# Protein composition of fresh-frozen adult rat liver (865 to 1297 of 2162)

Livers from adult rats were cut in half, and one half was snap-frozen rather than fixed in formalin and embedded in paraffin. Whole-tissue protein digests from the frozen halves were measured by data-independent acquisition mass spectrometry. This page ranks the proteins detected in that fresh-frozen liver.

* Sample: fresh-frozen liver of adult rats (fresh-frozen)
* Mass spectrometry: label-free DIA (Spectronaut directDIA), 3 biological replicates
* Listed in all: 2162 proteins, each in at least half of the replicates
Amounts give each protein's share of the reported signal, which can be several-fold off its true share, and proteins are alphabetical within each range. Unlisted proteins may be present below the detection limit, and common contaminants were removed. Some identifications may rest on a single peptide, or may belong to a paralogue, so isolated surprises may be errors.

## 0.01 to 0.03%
* A1cf
* Aadac
* Abcb11
* Abcf1
* Acaa1b
* Acad10
* Acadsb
* Acot12
* Acox1
* Acp2
* Acsm2
* Acsm5
* Actg1
* Adss
* Afm
* Agl
* Agxt
* Ahsa1
* Aimp1
* Aldoart2
* Anxa11
* Ap1b1
* Ap2b1
* Apcs
* Apeh
* Arcn1
* Arf4
* Arf6
* Arpc1a
* Arpc2
* Arpc3
* Arpc5
* Asgr2
* Aspg
* Atad3a
* Atp1b1
* Atp2a3
* Atp6v1a
* Atp6v1b2
* Blmh
* Blvra
* Btf3l4
* C1qbp
* C5h1orf50
* Ca1
* Cad
* Cald1
* Cap1
* Caprin1
* Capza2
* Cd47
* Cdc42
* Ceacam1
* Cenpv
* Cers2
* Ces1c
* Ces1e
* Ces2h
* Cesl1
* Cfl2
* Chchd3
* Cisd2
* Clic4
* Clpx
* Cltb
* Cluh
* Cmc1
* Cnn3
* Cnpy2
* Col6a1
* Col6a2
* Col6a3
* Copb2
* Cope
* Copz1
* Coq9
* Coro1b
* Cotl1
* Cox7a2l
* Crip2
* Crp
* Cryl1
* Csrp1
* Cstb
* Ctnna1
* Ctnnd1
* Ctsb
* Ctsh
* Cuta
* Cyb5b
* Cyp1a2
* Cyp27a1
* Cyp2a2
* Cyp2b12
* Cyp3a2
* Cyp4a10
* D2hgdh
* Dctn2
* Ddb1
* Ddx1
* Ddx39b
* Ddx3x
* Decr2
* Dera
* Dguok
* Dhx9
* Diaph1
* Dnaja1
* Dnaja2
* Dnaja3
* Dnm1
* Dnm2
* Dnpep
* Dpp3
* Dpp4
* Dpysl2
* Eef1a2
* Ehd1
* Ehd3
* Eif2s1
* Eif2s2
* Eif3b
* Eif3c
* Eif3d
* Eif3f
* Eif3h
* Eif3i
* Eif3j
* Eif3k
* Eif4a3
* Eif4g1
* Eif4h
* Eif6
* Elavl1
* Elob
* Emc1
* ENSRNOG00000063788
* Ephx2
* Eppk1
* Erlin2
* Etf1
* F11r
* F2
* Fam136a
* Farsa
* Farsb
* Fbl
* Fdx1
* Fggy
* Fkbp11
* Fkbp3
* Fkbp8
* Flna
* Flnb
* Fth1
* Fxyd1
* G3bp1
* G6pc1
* Galm
* Gars1
* Gas2
* Gcat
* Gchfr
* Gck
* Gclc
* Gfus
* Ggct
* Glod4
* Glrx
* Glrx3
* Glrx5
* Gmppb
* Gnb2
* Gnpnat1
* Gphn
* Gpt
* Gpt2
* Gspt1
* Gss
* Gstm4
* Gstp1
* Gstt1
* Gusb
* H1-1
* H2ax
* H6pd
* Hacd3
* Hars1
* Hdac1
* Hdgf
* Hebp1
* Hibch
* Hnrnpa1
* Hnrnpf
* Hnrnph2
* Hras
* Hrg
* Hsd17b12
* Hsd17b8
* Hsd3b
* Hykk
* Iars1
* Ide
* Idh3a
* Idh3B
* Idi1
* Igh-1a
* Ilvbl
* Iqgap2
* Isoc1
* Isoc2a
* Itgb1
* Itih3
* Itpa
* Jup
* Kars1
* Keg1
* Khsrp
* Kng1
* Kyat1
* Lactb
* Lactb2
* Lamp1
* Lamp2
* Lasp1
* Lcp1
* Ldhb
* Letm1
* Lhpp
* Lmnb1
* Lpp
* Lrpprc
* Lta4h
* Lypla2
* Macrod1
* Mal2
* Map2k4
* Mbl1
* Mbl2
* Mecr
* Mia3
* Mlycd
* Mogs
* Mpc2
* Mrpl12
* Msra
* Mvd
* Mvp
* Mydgf
* Myh11
* Naca
* Nampt
* Napa
* Nars1
* Naxd
* Naxe
* Ndufa12
* Ndufa2
* Ndufa3-ps3
* Ndufa5
* Ndufa9
* Ndufb1
* Ndufb6
* Ndufb8
* Ndufs5
* Ndufs7
* Ndufs8
* Ndufv3
* Nfs1
* Nherf1
* Nipsnap3a
* Nln
* Nme3
* Nomo1
* Nono
* Npepl1
* Npm1
* Nsfl1c
* Nucb1
* Nudc
* Nutf2
* Ola1
* Oplah
* Ostc
* Otub1
* P02761 (Major urinary protein)
* P16391 (RT1 class I histocompatibility antigen, AA alpha chain)
* P20759 (Ig gamma-1 chain C region)
* P81827 (Urinary protein 1)
* Pafah1b1
* Paics
* Pdap1
* Pdhx
* Pdxk
* Pdzk1
* Pepd
* Pfdn2
* Pfkfb1
* Pgam2
* Phgdh
* Pigr
* Pkm
* Plbd1
* Plec
* Pls1
* Ppa2
* Ppid
* Ppp1r7
* Ppp2r1a
* Prkaa1
* Prkaca
* Prkar1a
* Prodh
* Prodh2
* Prpf19
* Prxl2a
* Psat1
* Psmb10
* Psmb2
* Psmb3
* Psmb4
* Psmb5
* Psmb6
* Psmb9
* Psmc1
* Psmc5
* Psmc6
* Psmd13
* Psmd14
* Psmd2
* Psmd5
* Psmd9
* Psmf1
* Ptgr2
* Ptgr3
* Pyroxd2
* Rab1A
* Rab1b
* Rab2a
* Rab6a
* Rala
* Ranbp1
* Rap1b
* Rars1
* Rasal2
* Rbmx
* Reep5
* Retsat
* RGD1309362
* Rmdn2
* Rmdn3
* Rpl18a
* Rpl22l1
* Rpl37a
* Rps26
* Rtraf
* Sacm1l
* Samm50
* Sar1a
* Sarnp
* Scly
* Sds
* Sec13
* Sec22b
* Sec23a
* Sec61a1
* Sec61b
* Sec62
* Serbp1
* Serpinc1
* Sh3bgrl
* Shpk
* Skp1
* Slc25a22
* Slc4a1
* Slco1a4
* Snrpd2
* Snrpd3
* Snx2
* Snx5
* Soat2
* Sorbs1
* Spr
* Sptbn2
* Sri
* Srsf7
* Ssbp1
* Ssr3
* Stoml2
* Strap
* Sult1c2
* Sumo2
* Synj2bp
* Tardbp
* Tbcb
* Tgfbi
* Them7
* Thrsp
* Timm44
* Timm8a
* Tln1
* Tmed5
* Tmed7
* Tmed9
* Tmsb4x
* Tomm70
* Tor1aip2
* Tpm1
* Tpm2
* Tpmt
* Tpp1
* Tpp2
* Trim28
* Txndc12
* Txnrd1
* U2af2
* Ube2l3
* Ufc1
* Ufl1
* Ufm1
* Uggt1
* Ugt2b1
* Umps
* Uqcrq
* Urod
* Ust5r
* Vars1
* Vps4b
* Vwa8
* Wars1
* Ybx1
* Ywhab
* Ywhaz